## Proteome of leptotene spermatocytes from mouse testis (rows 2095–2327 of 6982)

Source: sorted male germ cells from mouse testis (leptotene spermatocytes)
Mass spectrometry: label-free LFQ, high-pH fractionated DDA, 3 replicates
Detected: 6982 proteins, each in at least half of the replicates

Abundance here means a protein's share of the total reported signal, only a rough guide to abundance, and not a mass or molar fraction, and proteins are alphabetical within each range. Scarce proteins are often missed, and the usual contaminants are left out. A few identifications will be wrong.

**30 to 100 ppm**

| Symbol | Protein |
| --- | --- |
| Actr1b | Beta-centractin |
| Add1 | Alpha-adducin |
| Add3 | Gamma-adducin |
| Anapc4 | Anaphase-promoting complex subunit 4 |
| Anxa2 | Annexin A2 |
| Anxa7 | Annexin A7 |
| Ap3m1 | AP-3 complex subunit mu-1 |
| Aplf | Aprataxin and PNK-like factor |
| Arf5 | ADP-ribosylation factor 5 |
| Arhgef2 | Rho guanine nucleotide exchange factor 2 |
| Asf1a | Histone chaperone ASF1A |
| Asl | Argininosuccinate lyase |
| Ass1 | Argininosuccinate synthase |
| Atg16l1 | Autophagy-related protein 16-1 |
| Atp6ap1 | V-type proton ATPase subunit S1 |
| Bclaf3 | BCLAF1 and THRAP3 family member 3 |
| Bod1l | Biorientation of chromosomes in cell division protein 1-like 1 |
| Bri3bp | BRI3-binding protein |
| Bsg | Basigin |
| Bud31 | Protein BUD31 homolog |
| Camsap1 | Calmodulin-regulated spectrin-associated protein 1 |
| Capza1 | F-actin-capping protein subunit alpha-1 |
| Carhsp1 | Calcium-regulated heat stable protein 1 |
| Ccdc124 | Coiled-coil domain-containing protein 124 |
| Ccdc61 | Centrosomal protein CCDC61 |
| Ccdc88a | Girdin |
| Cdc42 | Cell division control protein 42 homolog |
| Cdk7 | Cyclin-dependent kinase 7 |
| Cep120 | Centrosomal protein of 120 kDa |
| Cep43 | Centrosomal protein 43 |
| Cfap36 | Cilia- and flagella-associated protein 36 |
| Chchd2 | Coiled-coil-helix-coiled-coil-helix domain-containing protein 2 |
| Chd2 | Chromodomain-helicase-DNA-binding protein 2 |
| Chid1 | Chitinase domain-containing protein 1 |
| Clpb | Mitochondrial disaggregase |
| Cnot10 | CCR4-NOT transcription complex subunit 10 |
| Cog1 | Conserved oligomeric Golgi complex subunit 1 |
| Cog2 | Conserved oligomeric Golgi complex subunit 2 |
| Cog5 | Conserved oligomeric Golgi complex subunit 5 |
| Cog6 | Conserved oligomeric Golgi complex subunit 6 |
| Cog7 | Conserved oligomeric Golgi complex subunit 7 |
| Crebbp | Histone lysine acetyltransferase CREBBP |
| Cryz | Quinone oxidoreductase |
| Cwc15 | Spliceosome-associated protein CWC15 homolog |
| Ddx51 | ATP-dependent RNA helicase DDX51 |
| Ddx52 | Probable ATP-dependent RNA helicase DDX52 |
| Dhps | Deoxyhypusine synthase |
| Dido1 | Death-inducer obliterator 1 |
| Dmd | Dystrophin |
| Dnajc19 | Mitochondrial import inner membrane translocase subunit TIM14 |
| Dock6 | Dedicator of cytokinesis protein 6 |
| Dock7 | Dedicator of cytokinesis protein 7 |
| Dr1 | Protein Dr1 |
| Dtymk | Thymidylate kinase |
| Echs1 | Enoyl-CoA hydratase, mitochondrial |
| Ecsit | Evolutionarily conserved signaling intermediate in Toll pathway, mitochondrial |
| Eipr1 | EARP and GARP complex-interacting protein 1 |
| Emc7 | Endoplasmic reticulum membrane protein complex subunit 7 |
| Enah | Protein enabled homolog |
| Erc1 | ELKS/Rab6-interacting/CAST family member 1 |
| Ercc6l | DNA excision repair protein ERCC-6-like |
| Ermp1 | Endoplasmic reticulum metallopeptidase 1 |
| Esco2 | N-acetyltransferase ESCO2 |
| Exd2 | Exonuclease 3'-5' domain-containing protein 2 |
| Ezh2 | Histone-lysine N-methyltransferase EZH2 |
| Faim | Fas apoptotic inhibitory molecule 1 |
| Fam114a2 | Protein FAM114A2 |
| Fam91a1 | Protein FAM91A1 |
| Frg1 | Protein FRG1 |
| Fscn1 | Fascin |
| Fto | Alpha-ketoglutarate-dependent dioxygenase FTO |
| Gar1 | H/ACA ribonucleoprotein complex subunit 1 |
| Gcc2 | GRIP and coiled-coil domain-containing protein 2 |
| Get4 | Golgi to ER traffic protein 4 homolog |
| Gnpnat1 | Glucosamine 6-phosphate N-acetyltransferase |
| Gopc | Golgi-associated PDZ and coiled-coil motif-containing protein |
| Gpcpd1 | Glycerophosphocholine phosphodiesterase GPCPD1 |
| Grpel1 | GrpE protein homolog 1, mitochondrial |
| Gsk3a | Glycogen synthase kinase-3 alpha |
| Gtf2h2 | General transcription factor IIH subunit 2 |
| Haus1 | HAUS augmin-like complex subunit 1 |
| Haus4 | HAUS augmin-like complex subunit 4 |
| Hcfc2 | Host cell factor 2 |
| Hectd1 | E3 ubiquitin-protein ligase HECTD1 |
| Hgh1 | Protein HGH1 homolog |
| Hmgcs2 | Hydroxymethylglutaryl-CoA synthase, mitochondrial |
| Hnrnph2 | Heterogeneous nuclear ribonucleoprotein H2 |
| Hook1 | Protein Hook homolog 1 |
| Hpf1 | Histone PARylation factor 1 |
| Ift140 | Intraflagellar transport protein 140 homolog |
| Ift81 | Intraflagellar transport protein 81 homolog |
| Ilkap | Integrin-linked kinase-associated serine/threonine phosphatase 2C |
| Inpp5f | Phosphatidylinositide phosphatase SAC2 |
| IntS13 | Integrator complex subunit 13 |
| Iqsec1 | IQ motif and SEC7 domain-containing protein 1 |
| Itga6 | Integrin alpha-6 |
| Kdm3b | Lysine-specific demethylase 3B |
| Klc1 | Kinesin light chain 1 |
| Klc4 | Kinesin light chain 4 |
| Kpna1 | Importin subunit alpha-5 |
| Kri1 | Protein KRI1 homolog |
| Lamb1 | Laminin subunit beta-1 |
| Lamtor3 | Ragulator complex protein LAMTOR3 |
| Larp4 | La-related protein 4 |
| Lars2 | Probable leucine--tRNA ligase, mitochondrial |
| Ldhb | L-lactate dehydrogenase B chain |
| Leo1 | RNA polymerase-associated protein LEO1 |
| Lhpp | Phospholysine phosphohistidine inorganic pyrophosphate phosphatase |
| Lmnb2 | Lamin-B2 |
| Lsm7 | U6 snRNA-associated Sm-like protein LSm7 |
| Lss | Lanosterol synthase |
| Lypla1 | Acyl-protein thioesterase 1 |
| Man1b1 | Endoplasmic reticulum mannosyl-oligosaccharide 1,2-alpha-mannosidase |
| Mcm8 | DNA helicase MCM8 |
| Mecr | Enoyl-[acyl-carrier-protein] reductase, mitochondrial |
| Mfap1b/Mfap1a | Microfibrillar-associated protein 1B |
| Mff | Mitochondrial fission factor |
| Mllt10 | Protein AF-10 |
| Mrpl37 | Large ribosomal subunit protein mL37 |
| Mtx1 | Metaxin-1 |
| Naa25 | N-alpha-acetyltransferase 25, NatB auxiliary subunit |
| Naa30 | N-alpha-acetyltransferase 30 |
| Ncaph | Condensin complex subunit 2 |
| Nckap1 | Nck-associated protein 1 |
| Ndufaf1 | Complex I intermediate-associated protein 30, mitochondrial |
| Ndufb10 | NADH dehydrogenase [ubiquinone] 1 beta subcomplex subunit 10 |
| Ndufs6 | NADH dehydrogenase [ubiquinone] iron-sulfur protein 6, mitochondrial |
| Necap1 | Adaptin ear-binding coat-associated protein 1 |
| Nek7 | Serine/threonine-protein kinase Nek7 |
| Nfu1 | NFU1 iron-sulfur cluster scaffold homolog, mitochondrial |
| Nip7 | 60S ribosome subunit biogenesis protein NIP7 homolog |
| Nmt1 | Glycylpeptide N-tetradecanoyltransferase 1 |
| Nt5c3a | Cytosolic 5'-nucleotidase 3A |
| Nt5dc1 | 5'-nucleotidase domain-containing protein 1 |
| Nucks1 | Nuclear ubiquitous casein and cyclin-dependent kinase substrate 1 |
| Nudcd3 | NudC domain-containing protein 3 |
| Nxn | Nucleoredoxin |
| Ofd1 | Centriole and centriolar satellite protein OFD1 |
| Oplah | 5-oxoprolinase |
| Orc5 | Origin recognition complex subunit 5 |
| Osgep | tRNA N6-adenosine threonylcarbamoyltransferase |
| Parp2 | Poly [ADP-ribose] polymerase 2 |
| Pbrm1 | Protein polybromo-1 |
| Pcyox1 | Prenylcysteine oxidase 1 |
| Pdha2 | Pyruvate dehydrogenase E1 component subunit alpha, testis-specific form, mitochondrial |
| Pdia5 | Protein disulfide-isomerase A5 |
| Phf5a | PHD finger-like domain-containing protein 5A |
| Phyhipl | Phytanoyl-CoA hydroxylase-interacting protein-like |
| Pigk | GPI-anchor transamidase |
| Pls3 | Plastin-3 |
| Polr3e | DNA-directed RNA polymerase III subunit RPC5 |
| Ppfibp1 | Liprin-beta-1 |
| Ppie | Peptidyl-prolyl cis-trans isomerase E |
| Ppp1r10 | Serine/threonine-protein phosphatase 1 regulatory subunit 10 |
| Ppp2ca | Serine/threonine-protein phosphatase 2A catalytic subunit alpha isoform |
| Prkcd | Protein kinase C delta type |
| Prpf39 | Pre-mRNA-processing factor 39 |
| Prss50 | Probable threonine protease PRSS50 |
| Ptcd3 | Small ribosomal subunit protein mS39 |
| Ptk7 | Inactive tyrosine-protein kinase 7 |
| Ptpn1 | Tyrosine-protein phosphatase non-receptor type 1 |
| Qki | KH domain-containing RNA-binding protein QKI |
| Qrich1 | Transcriptional regulator QRICH1 |
| Qsox2 | Sulfhydryl oxidase 2 |
| Rab5c | Ras-related protein Rab-5C |
| Rad18 | E3 ubiquitin-protein ligase RAD18 |
| Rai14 | Ankycorbin |
| Rala | Ras-related protein Ral-A |
| Ralb | Ras-related protein Ral-B |
| Rasa2 | Ras GTPase-activating protein 2 |
| Rbm42 | RNA-binding protein 42 |
| Rel | Proto-oncogene c-Rel |
| Rnaset2b/Rnaset2a | Ribonuclease T2-B |
| Rpf2 | Ribosome production factor 2 homolog |
| Rpl7l1 | Large ribosomal subunit protein uL30-like 1 |
| Rrp1 | Ribosomal RNA processing protein 1 homolog A |
| Rrs1 | Ribosome biogenesis regulatory protein homolog |
| Scmh1 | Polycomb protein SCMH1 |
| Scrn2 | Secernin-2 |
| Seh1l | Nucleoporin SEH1 |
| Setd1a | Histone-lysine N-methyltransferase SETD1A |
| Sfr1 | Swi5-dependent recombination DNA repair protein 1 homolog |
| Sgsm3 | Small G protein signaling modulator 3 |
| Sh3bgrl2 | SH3 domain-binding glutamic acid-rich-like protein 2 |
| Shcbp1 | SHC SH2 domain-binding protein 1 |
| Shoc1 | Protein shortage in chiasmata 1 ortholog |
| Slc2a3 | Solute carrier family 2, facilitated glucose transporter member 3 |
| Slirp | SRA stem-loop-interacting RNA-binding protein, mitochondrial |
| Slmap | Sarcolemmal membrane-associated protein |
| Smarcd1 | SWI/SNF-related matrix-associated actin-dependent regulator of chromatin subfamily D member 1 |
| Smarce1 | SWI/SNF-related matrix-associated actin-dependent regulator of chromatin subfamily E member 1 |
| Snx16 | Sorting nexin-16 |
| Srm | Spermidine synthase |
| Ssna1 | Microtubule nucleation factor SSNA1 |
| Ssr4 | Translocon-associated protein subunit delta |
| Stim1 | Stromal interaction molecule 1 |
| Sugt1 | Protein SGT1 homolog |
| Syce2 | Synaptonemal complex central element protein 2 |
| Tagln2 | Transgelin-2 |
| Taok1 | Serine/threonine-protein kinase TAO1 |
| Thada | tRNA (32-2'-O)-methyltransferase regulator THADA |
| Thoc6 | THO complex subunit 6 homolog |
| Tktl2 | Transketolase-like protein 2 |
| Tmx4 | Thioredoxin-related transmembrane protein 4 |
| Trank1 | TPR and ankyrin repeat-containing protein 1 |
| Trappc11 | Trafficking protein particle complex subunit 11 |
| Trappc12 | Trafficking protein particle complex subunit 12 |
| Trmt5 | tRNA (guanine(37)-N(1))-methyltransferase |
| Tsr1 | Pre-rRNA-processing protein TSR1 homolog |
| Ttc21b | Tetratricopeptide repeat protein 21B |
| Tut1 | Speckle targeted PIP5K1A-regulated poly(A) polymerase |
| Uap1 | UDP-N-acetylhexosamine pyrophosphorylase |
| Ubr3 | E3 ubiquitin-protein ligase UBR3 |
| Ubxn6 | UBX domain-containing protein 6 |
| Utp3 | Something about silencing protein 10 |
| Virma | Protein virilizer homolog |
| Vma22 | Vacuolar ATPase assembly protein VMA22 |
| Vps11 | Vacuolar protein sorting-associated protein 11 homolog |
| Wars1 | Tryptophan--tRNA ligase, cytoplasmic |
| Wdr11 | WD repeat-containing protein 11 |
| Wdr18 | WD repeat-containing protein 18 |
| Wdr35 | WD repeat-containing protein 35 |
| Wdr47 | WD repeat-containing protein 47 |
| Wdr62 | WD repeat-containing protein 62 |
| Wdr81 | WD repeat-containing protein 81 |
| Wdr82 | WD repeat-containing protein 82 |
| Wdr91 | WD repeat-containing protein 91 |
| Wiz | Protein Wiz |
| Wtap | Pre-mRNA-splicing regulator WTAP |
| Wwc2 | Protein WWC2 |
| Zc3hc1 | Zinc finger C3HC-type protein 1 |
| Znf318 | Zinc finger protein 318 |
| Znfx1 | NFX1-type zinc finger-containing protein 1 |